## murE UDP-N-acetylmuramoyl-L-alanyl-D-glutamate--2,6-diaminopimelate ligase, Clostridioides difficile

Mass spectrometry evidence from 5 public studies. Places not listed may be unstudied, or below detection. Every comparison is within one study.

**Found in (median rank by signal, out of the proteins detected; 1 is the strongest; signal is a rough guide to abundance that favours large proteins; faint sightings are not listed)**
* spores [rank 89 of 1100 (1 study)]
* cultured cells (Clostridioides difficile with Agathobacter rectalis) [rank 580 of 1700 (1 study)]
* cultured cells [rank 670 of 1600 (3 studies, 550 to 750)]

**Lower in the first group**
* co-culture with Bifidobacterium longum (separated by transwell membrane, 10 h) vs monoculture — Clostridioides difficile ATCC 9689 cells grown in RCM medium in a transwell bottom chamber — 1.8× (n=4)